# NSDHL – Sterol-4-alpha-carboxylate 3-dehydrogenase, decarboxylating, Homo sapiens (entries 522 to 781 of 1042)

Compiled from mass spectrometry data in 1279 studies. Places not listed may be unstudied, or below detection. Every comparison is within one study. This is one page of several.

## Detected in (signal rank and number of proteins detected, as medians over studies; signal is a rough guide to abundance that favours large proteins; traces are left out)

  WPMY-1 cells [no. 1400 of 3100 (1 study)]
  podocytes [no. 1300 of 2700 (2 studies, 1200 to 1500)]
  iPSC-derived midbrain progenitor cells [no. 2100 of 6700 (1 study)]
  OCI-AML2 cells [no. 1900 of 5200 (2 studies, 1500 to 2300)]
  MelJuSo cells [no. 1900 of 5000 (2 studies, 1700 to 2000)]
  MEL202 R625G-DEG cells [no. 2300 of 7900 (1 study)]
  DKFZ-BT40 cells [no. 2000 of 5600 (1 study)]
  pancreatic islets [no. 2000 of 5800 (2 studies, 1300 to 2700)]
  kidney organoids [no. 1700 of 4200 (1 study)]
  lung [no. 2000 of 5800 (5 studies, 1600 to 2400)]
  NCI-H838 cells [no. 1500 of 3100 (1 study)]
  MFM223 and MDA-MB-231 cells [no. 2200 of 6900 (1 study)]
  HLE-B3 cells [no. 1800 of 4600 (1 study)]
  low-grade serous ovarian carcinoma cell lines [no. 2000 of 5500 (1 study)]
  LP-1 cells [no. 2400 of 8100 (1 study)]
  HD-MB03 cells [no. 1800 of 4300 (2 studies, 1200 to 2300)]
  UMRC-2 cells [no. 1300 of 2400 (1 study)]
  AC16 cells (Homo sapiens with Severe acute respiratory syndrome coronavirus 2) [no. 1800 of 4400 (1 study)]
  SEM cells [no. 2400 of 8100 (1 study)]
  H460 cells [no. 1900 of 4800 (2 studies, 1600 to 2200)]
  BT40 cells [no. 1800 of 4600 (1 study)]
  SD-1 cells [no. 2000 of 5700 (1 study)]
  renal proximal tubular epithelial cells [no. 2400 of 7500 (1 study)]
  VL-17A cells [no. 2100 of 6100 (1 study)]
  PLB-985 cells [no. 2100 of 5900 (1 study)]
  CCRF-CEM cells [no. 1600 of 3600 (1 study)]
  THP-1 cells (Homo sapiens with Semliki Forest virus) [no. 1900 of 4900 (1 study)]
  ChiPS4 cells [no. 1700 of 3900 (1 study)]
  head and neck squamous cell carcinoma tumor [no. 2600 of 9200 (1 study)]
  lymphoblastoid cells [no. 1700 of 3600 (2 studies, 1500 to 1800)]
  UPMM2 cells [no. 1500 of 3000 (1 study)]
  nasal epithelium ALI culture [no. 1800 of 4300 (1 study)]
  pancreatic tumor [no. 2500 of 8200 (2 studies, 2200 to 2800)]
  nasal epithelium ALI culture (Homo sapiens with Severe acute respiratory syndrome coronavirus 2) [no. 1800 of 4300 (1 study)]
  urothelial tumoroids [no. 1700 of 3800 (1 study)]
  craniopharyngioma [no. 1700 of 3600 (1 study)]
  CFPAC-1 cells [no. 1300 of 2300 (1 study)]
  melanoma [no. 2400 of 7300 (3 studies, 2100 to 2700)]
  SK-N-BE(2) cells (Homo sapiens with Human alphaherpesvirus 3) [no. 2100 of 5600 (1 study)]
  amniotic fluid cells [no. 1500 of 2700 (1 study)]
  LOUCY cells [no. 1700 of 3600 (1 study)]
  right ventricle myocardium [no. 1500 of 2600 (1 study)]
  oocytes [no. 1200 of 1900 (1 study)]
  occipital artery [no. 1800 of 4200 (1 study)]
  neural stem cell spheroids [no. 1500 of 2600 (1 study)]
  renal proximal tubular epithelial cells (Homo sapiens with BK polyomavirus) [no. 2500 of 7500 (1 study)]
  H9 embryonic stem cells [no. 1900 of 4600 (1 study)]
  peripheral blood AML blasts [no. 2100 of 5500 (1 study)]
  OCI-AML3 cells [no. 1900 of 4300 (3 studies, 1400 to 2600)]
  MKN cells [no. 1400 of 2200 (1 study)]
  HFF cells infected with parasites (Toxoplasma gondii with Homo sapiens) [no. 1800 of 4000 (1 study)]
  peripheral blood leukemia cells [no. 2200 of 5600 (3 studies, 1900 to 2600)]
  pancreatic ductal adenocarcinoma xenograft (Homo sapiens with Mus musculus) [no. 1500 of 2800 (1 study)]
  AML blasts [no. 2200 of 5800 (2 studies, 2000 to 2400)]
  MKL-1 cells (Homo sapiens with Merkel cell polyomavirus) [no. 1800 of 3900 (1 study)]
  platelets [no. 1700 of 3500 (4 studies, 1100 to 2300)]
  bone marrow stromal stem cells [no. 1800 of 3700 (1 study)]
  RS4;11 cells [no. 2200 of 5800 (1 study)]
  HMEC-1 cells [no. 1700 of 3300 (1 study)]
  SUP-T1 cells [no. 1500 of 2700 (2 studies, 1400 to 1600)]
  stem cell-derived islets [no. 2000 of 4700 (1 study)]
  bone marrow plasma cells [no. 2300 of 5900 (1 study)]
  PL45 cells [no. 1500 of 2500 (1 study)]
  AGS cells [no. 2100 of 5300 (3 studies, 1800 to 3800)]
  kidney tubulointerstitium [no. 2400 of 6800 (1 study)]
  right atrial appendage [no. 1900 of 3900 (1 study)]
  ovarian tumor [no. 2500 of 7300 (3 studies, 1700 to 2900)]
  Hs 766T cells [no. 1500 of 2700 (1 study)]
  dentate gyrus [no. 2100 of 4900 (1 study)]
  BJ-5ta cells [no. 2400 of 6400 (1 study)]
  MDA-MB-435 cells [no. 1300 of 2000 (1 study)]
  HPB-ALL cells [no. 1700 of 3200 (1 study)]
  CD34+ hematopoietic stem/progenitor cells [no. 2500 of 7000 (1 study)]
  T cells [no. 2000 of 4200 (6 studies, 1200 to 3100)]
  C1R cells [no. 1400 of 2200 (1 study)]
  medulloblastoma [no. 2700 of 7700 (2 studies, 2100 to 3200)]
  iris [no. 1600 of 2800 (1 study)]
  blood platelets [no. 2000 of 4100 (1 study)]
  SK-N-SH cells [no. 1800 of 3300 (1 study)]
  RC-K8 cells [no. 2700 of 7800 (1 study)]
  EOL-1 cells [no. 2400 of 5900 (1 study)]
  subcutaneous adipose tissue [no. 2100 of 4800 (2 studies, 1800 to 2500)]
  pleura [no. 2300 of 5500 (1 study)]
  WaGa cells (Homo sapiens with Merkel cell polyomavirus) [no. 2000 of 4200 (1 study)]
  SiHa cells (Homo sapiens with Human papillomavirus type 16) [no. 2000 of 3900 (1 study)]
  exocrine pancreas [no. 2400 of 5800 (2 studies)]
  ovarian carcinoma [no. 2100 of 4400 (1 study)]
  CD34+ bone marrow cells [no. 2000 of 4100 (1 study)]
  placental villi [no. 1800 of 3200 (1 study)]
  UPMM3 cells [no. 1800 of 3200 (1 study)]
  prefrontal cortex [no. 2900 of 8500 (1 study)]
  neuroblastoma cells [no. 2000 of 3800 (1 study)]
  UPMD2 cells [no. 1800 of 3200 (1 study)]
  sperm [no. 2200 of 5000 (4 studies, 1800 to 2800)]
  articular chondrocytes [no. 2700 of 7200 (1 study)]
  thoracic aorta [no. 2600 of 6800 (1 study)]
  SK-N-SH cells (Homo sapiens with Japanese encephalitis virus) [no. 1800 of 3200 (1 study)]
  right atrium [no. 2300 of 5200 (2 studies, 2000 to 2600)]
  A431/CCKBR cells [no. 1900 of 3500 (1 study)]
  MOLT-16 cells [no. 1900 of 3400 (1 study)]
  HCC1937 cells [no. 2000 of 4100 (1 study)]
  QH cells [no. 1900 of 3500 (1 study)]
  PEER cells [no. 1900 of 3400 (1 study)]
  SKM-1 cells [no. 2500 of 6000 (1 study)]
  SK-N-SH cells (Homo sapiens with West Nile virus) [no. 1800 of 3200 (1 study)]
  frontal lobe [no. 1800 of 3000 (1 study)]
  RPTEC/TERT1 cells [no. 2100 of 4000 (1 study)]
  heart left ventricle [no. 2700 of 6800 (2 studies)]
  colorectal adenoma [no. 2400 of 5200 (2 studies, 2300 to 2400)]
  synovial fibroblasts [no. 2600 of 6000 (1 study)]
  endometrium [no. 2100 of 4000 (1 study)]
  skin-derived mast cells [no. 2100 of 4100 (1 study)]
  anterior lens capsule [no. 2500 of 5500 (1 study)]
  colon mucosa [no. 2200 of 4600 (2 studies, 2100 to 2400)]
  visceral adipose tissue [no. 1600 of 2500 (1 study)]
  THP-1 cells (Homo sapiens with Mycobacterium marinum) [no. 1800 of 3100 (1 study)]
  intermediate monocytes [no. 2100 of 4100 (1 study)]
  monocytes (Homo sapiens with Zika virus) [no. 1800 of 2800 (1 study)]
  KG-1a cells [no. 2600 of 6000 (1 study)]
  KARPAS-45 cells [no. 2000 of 3400 (1 study)]
  myoblasts [no. 2000 of 3400 (1 study)]
  Mono-Mac-6 cells [no. 2600 of 6000 (1 study)]
  Burkitt lymphoma tumor [no. 2400 of 4900 (1 study)]
  heart [no. 2000 of 3600 (2 studies, 1700 to 2400)]
  colon [no. 2300 of 4600 (4 studies, 2000 to 2600)]
  PeTa cells [no. 2100 of 3700 (1 study)]
  myoblasts (Homo sapiens with Zika virus) [no. 2000 of 3300 (1 study)]
  hippocampal graft (Homo sapiens with Mus musculus) [no. 3000 of 7600 (1 study)]
  MOLT-4 cells [no. 2600 of 5600 (2 studies, 2000 to 3200)]
  HSB-2 cells [no. 2000 of 3300 (1 study)]
  placenta [no. 1700 of 2500 (1 study)]
  pancreas [no. 2800 of 6300 (2 studies, 2100 to 3400)]
  high-grade glioma [no. 2400 of 4600 (1 study)]
  brainstem [no. 2200 of 4000 (1 study)]
  BeWo b30 cells [no. 2200 of 4000 (1 study)]
  143B cells [no. 2400 of 4500 (1 study)]
  OCI-AML5 cells [no. 2700 of 5900 (1 study)]
  TIG-3 cells [no. 2900 of 6700 (1 study)]
  medulloblastoma tumor [no. 3300 of 8300 (1 study)]
  MM6 cells [no. 2800 of 5900 (1 study)]
  Flp-In 293 cells [no. 3200 of 7700 (1 study)]
  pancreatic tumor epithelium [no. 2100 of 3200 (1 study)]
  skin mast cells [no. 2000 of 2900 (1 study)]
  monocytes [no. 2100 of 3400 (2 studies, 1700 to 2500)]
  rectal cancer [no. 2300 of 4000 (1 study)]
  Caki-1 cells [no. 2100 of 3400 (1 study)]
  peripheral blood mononuclear cells [no. 2900 of 6100 (4 studies, 2000 to 3800)]
  bone marrow mesenchymal progenitor cells [no. 2200 of 3500 (1 study)]
  A2780 cells [no. 3200 of 7300 (3 studies, 830 to 4100)]
  skin tumor [no. 3000 of 6500 (1 study)]
  skull [no. 2700 of 5100 (1 study)]
  carotid atherosclerotic plaque [no. 2500 of 4400 (1 study)]
  ALL-SIL cells [no. 2100 of 3300 (1 study)]
  left ventricle [no. 2800 of 5600 (4 studies, 2000 to 3100)]
  synovial membrane [no. 3100 of 7000 (1 study)]
  JJN-3 cells [no. 3500 of 8400 (1 study)]
  cerebral cortex [no. 2800 of 5600 (3 studies, 1400 to 3500)]
  neutrophils [no. 2700 of 5000 (1 study)]
  jejunal mucosa [no. 3000 of 6400 (1 study)]
  oral squamous cell carcinoma [no. 2600 of 4600 (1 study)]
  glioblastoma tumor [no. 2100 of 3100 (1 study)]
  white matter [no. 3100 of 6900 (1 study)]
  olfactory bulb [no. 2200 of 3300 (1 study)]
  SK-BR-3 cells [no. 2900 of 5700 (2 studies, 1800 to 4000)]
  placental villi (Homo sapiens with Zika virus) [no. 2200 of 3200 (1 study)]
  vertebra [no. 2900 of 5700 (1 study)]
  Caki-2 cells [no. 2200 of 3300 (1 study)]
  P12-ICHIKAWA cells [no. 2200 of 3300 (1 study)]
  myocardium [no. 3000 of 6000 (1 study)]
  tonsil [no. 2800 of 5000 (1 study)]
  A1847 cells [no. 2600 of 4400 (1 study)]
  blastocyst [no. 3000 of 5800 (1 study)]
  jejunal enterocytes [no. 3100 of 6200 (1 study)]
  interventricular septum [no. 2900 of 5400 (1 study)]
  tumor-associated macrophages [no. 2700 of 4700 (2 studies, 1800 to 3600)]
  blood neutrophils [no. 2500 of 4000 (5 studies, 1800 to 3200)]
  urinary bladder [no. 2700 of 4600 (1 study)]
  kidney [no. 2700 of 4500 (3 studies, 1900 to 3300)]
  left atrium [no. 3000 of 5300 (1 study)]
  aortic valve [no. 2500 of 3800 (1 study)]
  choroid plexus organoids [no. 3400 of 6300 (1 study)]
  pelvis bone marrow [no. 3100 of 5500 (1 study)]
  temporal cortex [no. 3100 of 5300 (1 study)]
  bronchoalveolar lavage fluid [no. 2900 of 4600 (1 study)]
  kidney cortex [no. 3500 of 6200 (1 study)]
  frontal cortex [no. 3300 of 5500 (2 studies, 2100 to 4400)]
  dental pulp stem cells [no. 2900 of 4400 (1 study)]
  mammary xenograft tumor (Homo sapiens with Mus musculus) [no. 4100 of 8100 (1 study)]
  pelvis [no. 3400 of 5400 (1 study)]
  substantia nigra [no. 3400 of 5200 (1 study)]
  skeletal muscle [no. 3200 of 4700 (3 studies, 1700 to 3300)]
  exocrine pancreas parenchyma [no. 3800 of 5900 (1 study)]
  hippocampus [no. 3700 of 5300 (1 study)]

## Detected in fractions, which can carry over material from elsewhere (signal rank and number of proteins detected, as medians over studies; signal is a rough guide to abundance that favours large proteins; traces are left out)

  SUM159PT cells, lipid droplets [no. 5 of 620 (1 study)]
  THP-1 macrophages, lipid droplets [no. 22 of 1600 (1 study)]
  HEK293T cells, SEC61b-positive ER membrane vesicles [no. 52 of 1700 (1 study)]
  HEK293T cells, REEP5-positive ER membrane vesicles [no. 120 of 3700 (1 study)]
  adipocytes, mitochondria [no. 100 of 2000 (1 study)]
  rhabdomyosarcoma cells, membranes [no. 170 of 4500 (1 study)]
  MRC-5 cells, membranes [no. 170 of 2800 (1 study)]
  myoblasts, membranes [no. 180 of 3000 (1 study)]
  SHEP21N cells, membranes [no. 180 of 3200 (1 study)]
  HT-1197 cells, amyloid fraction [no. 160 of 1500 (1 study)]
  PNT2 cells, membranes [no. 230 of 3000 (1 study)]
  lung adenocarcinoma cell lines, membranes [no. 200 of 2200 (1 study)]
  N/TERT keratinocytes, cell surface [no. 230 of 2800 (1 study)]
  P493-6 cells, membranes [no. 230 of 2700 (1 study)]
  metastatic melanoma tissue, extracellular vesicles [no. 350 of 6000 (1 study)]
  K562 cells, mitochondria insoluble fraction [no. 240 of 2700 (1 study)]
  iPSC-derived motor neurons, synaptosomes [no. 280 of 3300 (1 study)]
  NCCIT cells, membranes [no. 290 of 3400 (1 study)]
  Kelly cells, plasma membrane [no. 300 of 3400 (1 study)]
  RT4 cells, amyloid fraction [no. 190 of 1300 (1 study)]
  foreskin fibroblasts, cytoplasm [no. 430 of 5900 (1 study)]
  fetal cortex cerebroids, insoluble extracellular matrix fraction [no. 280 of 2500 (1 study)]
  NB-EBC1 cells, plasma membrane [no. 410 of 5000 (1 study)]
  liver, microsomes [no. 370 of 3800 (1 study)]
  SK-N-AS cells, plasma membrane [no. 410 of 4400 (1 study)]
  HEK293F cells, microsomes [no. 390 of 3500 (1 study)]
  HEK293T cells, lysosomes [no. 350 of 2700 (1 study)]
  Ewing sarcoma xenograft tumors, plasma membrane (Homo sapiens with Mus musculus) [no. 290 of 1800 (1 study)]
  retinal pigment epithelium, mitochondria-enriched fraction [no. 450 of 4100 (1 study)]
  HAP1 cells, mitochondria [no. 370 of 2700 (1 study)]
  MCF-12F cells, mitochondria [no. 340 of 2100 (1 study)]
  glioblastoma cells, mitochondria-associated membranes [no. 640 of 7500 (1 study)]
  HepG2 cells, mitochondria [no. 310 of 1700 (1 study)]
  MDA-MB-231 cells, membranes [no. 500 of 4300 (1 study)]
  HEK293T cells, extracellular vesicles [no. 500 of 4200 (1 study)]
  HEK293 cells, mitochondria [no. 440 of 3100 (6 studies, 160 to 760)]
  ARPE-19 cells, late endosomes [no. 390 of 2400 (1 study)]
  BEAS-2B cells, cytoplasm [no. 500 of 3800 (1 study)]
  HEK293T cells, mitochondria [no. 420 of 2800 (2 studies, 360 to 490)]
  induced pluripotent stem cells, mitochondria-enriched membranes [no. 470 of 3300 (1 study)]
  MCF7 cells, membrane and organelle fraction [no. 350 of 1800 (1 study)]
  HCT116 cells, nucleus [no. 580 of 4700 (1 study)]
  skin, amyloid fibril extract [no. 360 of 1900 (1 study)]
  vascular smooth muscle cells, extracellular vesicles [no. 530 of 3900 (1 study)]
  kidney organoids, cellular fraction [no. 560 of 4100 (1 study)]
  MDA-MB-231 cells, mitochondria [no. 400 of 2100 (1 study)]
  SK-N-BE(2)-C cells, plasma membrane [no. 630 of 4900 (1 study)]
  MM.1S cells, cell surface [no. 490 of 2900 (1 study)]
  pancreatic stellate cells, cell surface [no. 390 of 1800 (1 study)]
  K562 cells, mitochondria soluble fraction [no. 430 of 2200 (1 study)]
  lung, extracellular vesicles [no. 400 of 1800 (1 study)]
  HEK293 cells, exported nanoparticle-condensate complexes [no. 470 of 2500 (1 study)]
  HEK293T cells, microsomes [no. 760 of 6400 (1 study)]
  PC-3 cells, membranes [no. 650 of 4600 (1 study)]
  fibroblasts, mitochondria [no. 470 of 2300 (1 study)]
  Huh7 cells, cytoplasm [no. 750 of 5700 (1 study)]
  SH-SY5Y cells, plasma membrane [no. 680 of 4600 (1 study)]
  T128 cells, cell surface [no. 530 of 2800 (1 study)]
  IMR-90 cells, soluble fraction [no. 850 of 7100 (1 study)]
  U2OS cells, mitochondrial membranes [no. 610 of 3600 (1 study)]
  IMR-5 cells, plasma membrane [no. 680 of 4500 (1 study)]
  engineered vascular tissue, soluble extract [no. 940 of 8100 (1 study)]
  NLF cells, plasma membrane [no. 700 of 4300 (1 study)]
  16HBE14o- cells, microvesicles [no. 650 of 3800 (1 study)]
  umbilical vein endothelial cells, mitochondria [no. 570 of 2900 (1 study)]
  T47D cells, mitochondria [no. 500 of 2100 (1 study)]
  K562 cells, lysosomal insoluble fraction [no. 660 of 3600 (1 study)]